# Proteins in decellularized superior temporal gyrus gray matter slices from non-demented human donors (rows 1–203 of 611)

Post-mortem superior temporal gyrus gray matter from donors without dementia or multiple sclerosis was cut into thick slices. The slices were stripped of cells with detergents (CHAPS, then deoxycholate) and DNase to leave a scaffold meant to represent the non-cell-associated extracellular matrix. Tissue was chosen for having no demyelination and few activated microglia, and it serves as the control for multiple sclerosis gray matter.

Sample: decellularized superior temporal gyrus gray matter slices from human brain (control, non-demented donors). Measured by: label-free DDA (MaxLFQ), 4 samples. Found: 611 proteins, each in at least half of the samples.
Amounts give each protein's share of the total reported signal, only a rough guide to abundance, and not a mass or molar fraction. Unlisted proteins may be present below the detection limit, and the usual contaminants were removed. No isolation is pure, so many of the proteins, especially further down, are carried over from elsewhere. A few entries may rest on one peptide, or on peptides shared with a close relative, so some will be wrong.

Gene	Protein id	Protein	Amount (%)	Detected in	Known location
TUBA1B	P68363	Tubulin alpha-1B chain	17	4/4	cytoplasm and cytoskeleton
TUBB4A	P04350	Tubulin beta-4A chain	12	4/4	cytoplasm and cytoskeleton
CNP	P09543	2',3'-cyclic-nucleotide 3'-phosphodiesterase	6.2	4/4	membrane and melanosome
VCAN	P13611	Versican core protein	4.5	4/4	secreted and extracellular space
NEFM	P07197	Neurofilament medium polypeptide	2.8	4/4	cytoplasm and cytoskeleton
NEFL	P07196	Neurofilament light polypeptide	2.5	4/4	cell projection and axon
GFAP	P14136	Glial fibrillary acidic protein	2.1	4/4	cytoplasm
ACTB	P60709	Actin, cytoplasmic 1	1.9	4/4	cytoplasm and cytoskeleton
TUBB2B	Q9BVA1	Tubulin beta-2B chain	1.8	4/4	cytoplasm and cytoskeleton
TUBB4B	P68371	Tubulin beta-4B chain	1.7	4/4	cytoplasm and cytoskeleton
MOG	Q16653	Myelin-oligodendrocyte glycoprotein	1.7	4/4	cell membrane
CRYAB	P02511	Alpha-crystallin B chain	1.6	4/4	cytoplasm and nucleus
CKB	P12277	Creatine kinase B-type	1.5	4/4	cytoplasm and cytosol
HAPLN2	Q9GZV7	Hyaluronan and proteoglycan link protein 2	1.3	4/4	secreted and extracellular space
DYNC1H1	Q14204	Cytoplasmic dynein 1 heavy chain 1	0.99	4/4	cytoplasm and cytoskeleton
TUBB	P07437	Tubulin beta chain	0.98	4/4	cytoplasm and cytoskeleton
DPYSL2	Q16555	Dihydropyrimidinase-related protein 2	0.95	4/4	cytoplasm and cytosol
MBP	P02686	Myelin basic protein	0.94	4/4	myelin membrane and nucleus
TUBA1A	Q71U36	Tubulin alpha-1A chain	0.94	4/4	cytoplasm and cytoskeleton
MAP1B	P46821	Microtubule-associated protein 1B	0.92	4/4	cytoplasm and cytoskeleton
INA	Q16352	Alpha-internexin	0.88	4/4	
ATP1A1	P05023	Sodium/potassium-transporting ATPase subunit alpha-1	0.88	4/4	cell membrane and basolateral cell membrane
H4C1	P62805	Histone H4	0.81	4/4	nucleus and chromosome
TNR	Q92752	Tenascin-R	0.77	4/4	secreted and extracellular space
CLTC	Q00610	Clathrin heavy chain 1	0.7	4/4	cytoplasmic vesicle membrane and membrane
TUBA4A	P68366	Tubulin alpha-4A chain	0.68	4/4	cytoplasm and cytoskeleton
SPTBN1	Q01082	Spectrin beta chain, non-erythrocytic 1	0.59	4/4	cytoplasm and cytoskeleton
PKM	P14618	Pyruvate kinase PKM	0.59	4/4	cytoplasm and nucleus
TUBB3	Q13509	Tubulin beta-3 chain	0.56	4/4	cytoplasm and cytoskeleton
EEF1A1	P68104	Elongation factor 1-alpha 1	0.55	4/4	cytoplasm and nucleus
ENPP6	Q6UWR7	Glycerophosphocholine cholinephosphodiesterase ENPP6	0.53	4/4	cell membrane
ATP1A3	P13637	Sodium/potassium-transporting ATPase subunit alpha-3	0.53	4/4	cell membrane
H2AC14	Q99878	Histone H2A type 1-J	0.51	4/4	nucleus and chromosome
CBR1	P16152	Carbonyl reductase [NADPH] 1	0.47	4/4	cytoplasm
STXBP1	P61764	Syntaxin-binding protein 1	0.47	4/4	cytoplasm and cytosol
GAPDH	P04406	Glyceraldehyde-3-phosphate dehydrogenase	0.46	4/4	cytoplasm and cytosol
ATP5F1A	P25705	ATP synthase F(1) complex subunit alpha, mitochondrial	0.46	4/4	mitochondrion and cell membrane
PLEC	Q15149	Plectin	0.44	4/4	cytoplasm and cytoskeleton
SPTAN1	Q13813	Spectrin alpha chain, non-erythrocytic 1	0.43	4/4	cytoplasm and cytoskeleton
NEFH	P12036	Neurofilament heavy polypeptide	0.42	4/4	cytoplasm and cytoskeleton
GNB2	P62879	Guanine nucleotide-binding protein G(I)/G(S)/G(T) subunit beta-2	0.41	4/4	cytoplasm and perinuclear region
HSPA8	P11142	Heat shock cognate 71 kDa protein	0.4	4/4	cytoplasm and melanosome
NSF	P46459	Vesicle-fusing ATPase	0.39	4/4	cytoplasm
HSPA12A	O43301	Heat shock 70 kDa protein 12A	0.36	4/4	cytoplasm and nucleus
THY1	P04216	Thy-1 membrane glycoprotein	0.34	3/4	cell membrane
HSP90AA1	P07900	Heat shock protein HSP 90-alpha	0.31	4/4	nucleus and cytoplasm
GNB1	P62873	Guanine nucleotide-binding protein G(I)/G(S)/G(T) subunit beta-1	0.29	4/4	
DNM1	Q05193	Dynamin-1	0.29	4/4	cell membrane and membrane
SLC25A6	P12236	ADP/ATP translocase 3	0.29	4/4	mitochondrion and membrane
H3-3A	P84243	Histone H3.3	0.27	4/4	nucleus and chromosome
EPB41L3	Q9Y2J2	Band 4.1-like protein 3	0.27	4/4	cytoplasm and cytoskeleton
PPIA	P62937	Peptidyl-prolyl cis-trans isomerase A	0.26	4/4	cytoplasm and secreted
GNAO1	P09471	Guanine nucleotide-binding protein G(o) subunit alpha	0.26	4/4	cell membrane and membrane
CAMK2B	Q13554	Calcium/calmodulin-dependent protein kinase type II subunit beta	0.26	4/4	cytoplasm and cytoskeleton
SEPTIN8	Q92599	Septin-8	0.26	4/4	cytoplasm and cytoskeleton
ATP5F1B	P06576	ATP synthase F(1) complex subunit beta, mitochondrial	0.25	4/4	mitochondrion
ATP1B1	P05026	Sodium/potassium-transporting ATPase subunit beta-1	0.24	4/4	cell membrane and apical cell membrane
PFKP	Q01813	ATP-dependent 6-phosphofructokinase, platelet type	0.24	4/4	cytoplasm
TUBB8	Q3ZCM7	Tubulin beta-8 chain	0.24	4/4	cytoplasm and cytoskeleton
EPB41L2	O43491	Band 4.1-like protein 2	0.23	4/4	cytoplasm and cytoskeleton
HBA1	P69905	Hemoglobin subunit alpha	0.22	3/4	
MYO1D	O94832	Unconventional myosin-Id	0.21	4/4	cytoplasm and perikaryon
TKT	P29401	Transketolase	0.21	4/4	
ATP1A2	P50993	Sodium/potassium-transporting ATPase subunit alpha-2	0.21	4/4	membrane and cell membrane
GSN	P06396	Gelsolin	0.2	4/4	cytoplasm and cytoskeleton
VDAC2	P45880	Non-selective voltage-gated ion channel VDAC2	0.2	4/4	mitochondrion and membrane
SEPTIN7	Q16181	Septin-7	0.19	4/4	cytoplasm and chromosome
GNAI2	P04899	Guanine nucleotide-binding protein G(i) subunit alpha-2	0.19	4/4	cytoplasm and cytoskeleton
GPI	P06744	Glucose-6-phosphate isomerase	0.18	4/4	cytoplasm and secreted
SEPTIN2	Q15019	Septin-2	0.18	4/4	cytoplasm and cytoskeleton
CAMK2A	Q9UQM7	Calcium/calmodulin-dependent protein kinase type II subunit alpha	0.18	4/4	synapse and postsynaptic density
CLDN11	O75508	Claudin-11	0.16	4/4	cell junction and tight junction
VDAC1	P21796	Non-selective voltage-gated ion channel VDAC1	0.16	4/4	mitochondrion and cell membrane
CFL1	P23528	Cofilin-1	0.16	4/4	nucleus and cytoplasm
PLP1	P60201	Myelin proteolipid protein	0.15	4/4	cell membrane and myelin membrane
PFKM	P08237	ATP-dependent 6-phosphofructokinase, muscle type	0.14	4/4	cytoplasm
IDH2	P48735	Isocitrate dehydrogenase [NADP], mitochondrial	0.14	4/4	mitochondrion
TUBB6	Q9BUF5	Tubulin beta-6 chain	0.14	2/4	cytoplasm and cytoskeleton
SIRT2	Q8IXJ6	NAD-dependent protein deacetylase sirtuin-2	0.14	4/4	nucleus and cytoplasm
PYGB	P11216	Glycogen phosphorylase, brain form	0.14	4/4	
UQCRC1	P31930	Cytochrome b-c1 complex subunit 1, mitochondrial	0.13	4/4	mitochondrion
NCAM1	P13591	Neural cell adhesion molecule 1	0.13	4/4	cell membrane and secreted
LDHB	P07195	L-lactate dehydrogenase B chain	0.13	4/4	cytoplasm and mitochondrion
FMNL2	Q96PY5	Formin-like protein 2	0.12	4/4	cytoplasm
LLGL1	Q15334	Lethal(2) giant larvae protein homolog 1	0.12	4/4	early endosome membrane and Golgi
CD9	P21926	CD9 antigen	0.12	4/4	cell membrane and membrane
ANXA6	P08133	Annexin A6	0.12	4/4	cytoplasm and melanosome
NFASC	O94856	Neurofascin	0.12	4/4	cell membrane and cell junction
AQP4	P55087	Aquaporin-4	0.12	3/4	cell membrane and basolateral cell membrane
CNTN1	Q12860	Contactin-1	0.12	4/4	cell membrane
ALDH6A1	Q02252	Methylmalonate-semialdehyde/malonate-semialdehyde dehydrogenase [acylating], mitochondrial	0.12	4/4	mitochondrion
SEPTIN4	O43236	Septin-4	0.11	4/4	cytoplasm and cell projection
ACO2	Q99798	Aconitate hydratase, mitochondrial	0.11	4/4	mitochondrion
ACTA1	P68133	Actin, alpha skeletal muscle	0.11	2/4	cytoplasm and cytoskeleton
PADI2	Q9Y2J8	Protein-arginine deiminase type-2	0.11	4/4	cytoplasm
TUBB2A	Q13885	Tubulin beta-2A chain	0.11	4/4	cytoplasm and cytoskeleton
YWHAG	P61981	14-3-3 protein gamma	0.1	4/4	cytoplasm and cytosol
ENO1	P06733	Alpha-enolase	0.1	4/4	cytoplasm and cell membrane
TUFM	P49411	Elongation factor Tu, mitochondrial	0.1	4/4	mitochondrion
HSP90AB1	P08238	Heat shock protein HSP 90-beta	0.1	4/4	cytoplasm and melanosome
EZR	P15311	Ezrin	0.1	4/4	apical cell membrane and cell projection
DNM2	P50570	Dynamin-2	0.1	3/4	cytoplasm and cytoskeleton
CNTNAP1	P78357	Contactin-associated protein 1	0.1	4/4	membrane and cell junction
GNA13	Q14344	Guanine nucleotide-binding protein subunit alpha-13	0.1	4/4	cell membrane and melanosome
MAG	P20916	Myelin-associated glycoprotein	0.099	4/4	cell membrane and membrane raft
PGAM1	P18669	Phosphoglycerate mutase 1	0.096	4/4	
PHGDH	O43175	D-3-phosphoglycerate dehydrogenase	0.095	4/4	
HSPB1	P04792	Heat shock protein beta-1	0.093	4/4	cytoplasm and nucleus
MYH10	P35580	Myosin-10	0.091	4/4	cell projection and lamellipodium
CANX	P27824	Calnexin	0.09	4/4	endoplasmic reticulum and mitochondrion
SLC25A11	Q02978	Mitochondrial 2-oxoglutarate/malate carrier protein	0.09	4/4	mitochondrion
GNAQ	P50148	Guanine nucleotide-binding protein G(q) subunit alpha	0.089	4/4	cell membrane and Golgi
GDI1	P31150	Rab GDP dissociation inhibitor alpha	0.089	4/4	cytoplasm and Golgi
PGK1	P00558	Phosphoglycerate kinase 1	0.088	4/4	cytoplasm and cytosol
IGSF8	Q969P0	Immunoglobulin superfamily member 8	0.087	4/4	cell membrane
UBA1	P22314	Ubiquitin-like modifier-activating enzyme 1	0.084	4/4	cytoplasm and mitochondrion
HK1	P19367	Hexokinase-1	0.083	4/4	mitochondrion and cytoplasm
SLC1A3	P43003	Excitatory amino acid transporter 1	0.083	4/4	cell membrane
HSPA1B	P0DMV9	Heat shock 70 kDa protein 1B	0.083	4/4	cytoplasm and cytoskeleton
HSPA2	P54652	Heat shock-related 70 kDa protein 2	0.083	4/4	cytoplasm and cytoskeleton
MAPRE2	Q15555	Microtubule-associated protein RP/EB family member 2	0.079	4/4	cytoplasm and cytoskeleton
PFKL	P17858	ATP-dependent 6-phosphofructokinase, liver type	0.078	4/4	cytoplasm
LANCL1	O43813	Glutathione S-transferase LANCL1	0.077	4/4	cytoplasm and cell membrane
HNRNPU	Q00839	Heterogeneous nuclear ribonucleoprotein U	0.075	4/4	nucleus and chromosome
GDI2	P50395	Rab GDP dissociation inhibitor beta	0.075	4/4	cytoplasm and membrane
PLEKHB1	Q9UF11	Pleckstrin homology domain-containing family B member 1	0.074	3/4	membrane and cytoplasm
PRDX1	Q06830	Peroxiredoxin-1	0.074	3/4	cytoplasm and melanosome
DNM3	Q9UQ16	Dynamin-3	0.073	4/4	cytoplasm and cytoskeleton
ANK2	Q01484	Ankyrin-2	0.073	4/4	cytoplasm and cytoskeleton
SLC25A4	P12235	ADP/ATP translocase 1	0.072	3/4	mitochondrion and membrane
YWHAZ	P63104	14-3-3 protein zeta/delta	0.072	4/4	cytoplasm and melanosome
RUFY3	Q7L099	Protein RUFY3	0.072	4/4	cytoplasm and endomembrane system
FSCN1	Q16658	Fascin	0.071	4/4	cytoplasm and cytosol
MAP1A	P78559	Microtubule-associated protein 1A	0.071	4/4	cytoplasm and cytoskeleton
TPPP	O94811	Tubulin polymerization-promoting protein	0.068	4/4	Golgi and cytoplasm
MT-CO2	P00403	Cytochrome c oxidase subunit 2	0.066	4/4	mitochondrion
GNAS	P63092	Guanine nucleotide-binding protein G(s) subunit alpha isoforms short	0.066	4/4	cell membrane
NDUFS1	P28331	NADH-ubiquinone oxidoreductase 75 kDa subunit, mitochondrial	0.065	4/4	mitochondrion
RHOG	P84095	Rho-related GTP-binding protein RhoG	0.065	4/4	cell membrane
VDAC3	Q9Y277	Non-selective voltage-gated ion channel VDAC3	0.064	3/4	mitochondrion and membrane
USP5	P45974	Ubiquitin carboxyl-terminal hydrolase 5	0.064	4/4	cytoplasm and stress granule
FASN	P49327	Fatty acid synthase	0.063	4/4	cytoplasm and melanosome
RAP1A	P62834	Ras-related protein Rap-1A	0.063	4/4	cell membrane and cytoplasm
HNRNPA2B1	P22626	Heterogeneous nuclear ribonucleoproteins A2/B1	0.062	3/4	nucleus and nucleoplasm
VIM	P08670	Vimentin	0.062	4/4	cytoplasm and cytoskeleton
CD81	P60033	CD81 antigen	0.062	4/4	cell membrane and basolateral cell membrane
EEF1A2	Q05639	Elongation factor 1-alpha 2	0.061	4/4	endoplasmic reticulum
DCTN1	Q14203	Dynactin subunit 1	0.059	4/4	cytoplasm and cytoskeleton
PRDX6	P30041	Peroxiredoxin-6	0.058	4/4	cytoplasm and lysosome
MYO5A	Q9Y4I1	Unconventional myosin-Va	0.058	4/4	
TNC	P24821	Tenascin	0.057	4/4	secreted and extracellular space
H2BC21	Q16778	Histone H2B type 2-E	0.055	3/4	nucleus and chromosome
GLUD1	P00367	Glutamate dehydrogenase 1, mitochondrial	0.054	4/4	mitochondrion and endoplasmic reticulum
ARF1	P84077	ADP-ribosylation factor 1	0.053	4/4	Golgi and synapse
INF2	Q27J81	Inverted formin-2	0.053	4/4	cytoplasm and perinuclear region
BCAN	Q96GW7	Brevican core protein	0.052	4/4	secreted and extracellular space
RTN4	Q9NQC3	Reticulon-4	0.051	4/4	endoplasmic reticulum and cell membrane
AP2B1	P63010	AP-2 complex subunit beta	0.049	4/4	cell membrane and membrane
FBXO2	Q9UK22	F-box only protein 2	0.048	3/4	cytoplasm and microsome membrane
ACTR1A	P61163	Alpha-centractin	0.047	4/4	cytoplasm and cytoskeleton
CAMK2G	Q13555	Calcium/calmodulin-dependent protein kinase type II subunit gamma	0.047	4/4	sarcoplasmic reticulum membrane
TUBA8	Q9NY65	Tubulin alpha-8 chain	0.047	4/4	cytoplasm and cytoskeleton
GNAI1	P63096	Guanine nucleotide-binding protein G(i) subunit alpha-1	0.046	4/4	nucleus and cytoplasm
SLC25A12	O75746	Electrogenic aspartate/glutamate antiporter SLC25A12, mitochondrial	0.046	4/4	mitochondrion
MYH14	Q7Z406	Myosin-14	0.046	4/4	
YWHAE	P62258	14-3-3 protein epsilon	0.045	4/4	nucleus and cytoplasm
SLC25A3	Q00325	Solute carrier family 25 member 3	0.045	4/4	mitochondrion
CRMP1	Q14194	Dihydropyrimidinase-related protein 1	0.045	4/4	cytoplasm and cytoskeleton
ATP6V1A	P38606	V-type proton ATPase catalytic subunit A	0.045	4/4	cytoplasm and cytosol
CCT2	P78371	T-complex protein 1 subunit beta	0.044	4/4	cytoplasm
EPB41L1	Q9H4G0	Band 4.1-like protein 1	0.043	4/4	cytoplasm and cytoskeleton
MYH9	P35579	Myosin-9	0.043	4/4	cytoplasm and cytoskeleton
TRIM2	Q9C040	Tripartite motif-containing protein 2	0.043	4/4	cytoplasm
CAND1	Q86VP6	Cullin-associated NEDD8-dissociated protein 1	0.043	4/4	cytoplasm and nucleus
ATP5F1C	P36542	ATP synthase F(1) complex subunit gamma, mitochondrial	0.043	3/4	mitochondrion
EEF2	P13639	Elongation factor 2	0.043	4/4	cytoplasm and nucleus
CA2	P00918	Carbonic anhydrase 2	0.042	3/4	cytoplasm and cell membrane
ATP2A2	P16615	Sarcoplasmic/endoplasmic reticulum calcium ATPase 2	0.042	4/4	endoplasmic reticulum and sarcoplasmic reticulum membrane
HADHA	P40939	Trifunctional enzyme subunit alpha, mitochondrial	0.042	4/4	mitochondrion
MACROH2A1	O75367	Core histone macro-H2A.1	0.041	4/4	nucleus and chromosome
NDUFA10	O95299	NADH dehydrogenase [ubiquinone] 1 alpha subcomplex subunit 10, mitochondrial	0.04	4/4	mitochondrion
ANLN	Q9NQW6	Anillin	0.039	4/4	nucleus and cytoplasm
CKMT1A	P12532	Creatine kinase U-type, mitochondrial	0.039	4/4	mitochondrion
AARS1	P49588	Alanine--tRNA ligase, cytoplasmic	0.039	4/4	cytoplasm and nucleus
EHD3	Q9NZN3	EH domain-containing protein 3	0.039	4/4	recycling endosome membrane and cell membrane
ACLY	P53396	ATP-citrate synthase	0.039	4/4	cytoplasm and cytosol
CCT4	P50991	T-complex protein 1 subunit delta	0.039	4/4	cytoplasm and melanosome
RAC1	P63000	Ras-related C3 botulinum toxin substrate 1	0.039	3/4	cell membrane and melanosome
ENDOD1	O94919	Endonuclease domain-containing 1 protein	0.038	4/4	secreted
PTGDS	P41222	Prostaglandin-H2 D-isomerase	0.038	3/4	rough endoplasmic reticulum and nucleus
MAPK1	P28482	Mitogen-activated protein kinase 1	0.037	3/4	cytoplasm and cytoskeleton
NNT	Q13423	NAD(P) transhydrogenase, mitochondrial	0.037	4/4	mitochondrion
RHOA	P61586	Transforming protein RhoA	0.037	4/4	cell membrane and cytoplasm
HACD3	Q9P035	Very-long-chain (3R)-3-hydroxyacyl-CoA dehydratase 3	0.036	3/4	endoplasmic reticulum
AQP1	P29972	Aquaporin-1	0.036	4/4	cell membrane
ERLIN2	O94905	Erlin-2	0.036	4/4	endoplasmic reticulum
MYO18A	Q92614	Unconventional myosin-XVIIIa	0.035	4/4	Golgi and cytoplasm
AP2A2	O94973	AP-2 complex subunit alpha-2	0.035	4/4	cell membrane and membrane
SLC1A2	P43004	Excitatory amino acid transporter 2	0.034	4/4	cell membrane
LDHA	P00338	L-lactate dehydrogenase A chain	0.033	4/4	cytoplasm
KBTBD11	O94819	Kelch repeat and BTB domain-containing protein 11	0.033	4/4	
RALA	P11233	Ras-related protein Ral-A	0.033	4/4	cell membrane and cleavage furrow
MDH1	P40925	Malate dehydrogenase, cytoplasmic	0.033	3/4	cytoplasm and cytosol

Decellularization of brain is incomplete, and the list is led by cytoskeletal proteins (tubulins, neurofilaments, actin), myelin proteins such as CNP, MOG and MBP, and the astrocyte filament GFAP rather than by matrix proteins. The brain proteoglycan versican ranks high. The link protein HAPLN2 and tenascin-R sit in the middle of the list and HAPLN1 near the bottom. All belong to the hyaluronan-based matrix including perineuronal nets. Histones persist despite the DNase step.